# LOC123167532, Haloacid dehalogenase-like hydrolase domain-containing protein Sgpp in Triticum aestivum

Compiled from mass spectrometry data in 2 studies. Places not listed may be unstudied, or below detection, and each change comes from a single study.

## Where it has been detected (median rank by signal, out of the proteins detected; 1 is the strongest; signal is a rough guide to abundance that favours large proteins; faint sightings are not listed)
- root | rank 2800 of 6100 (1 study)
- leaf | rank 2400 of 4100 (1 study)

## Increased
- leaves of hydroponically grown wheat seedlings (cultivar Leningradskaya 6); drought (20% PEG-6000, 8 days) vs control: 1.3x (n=3)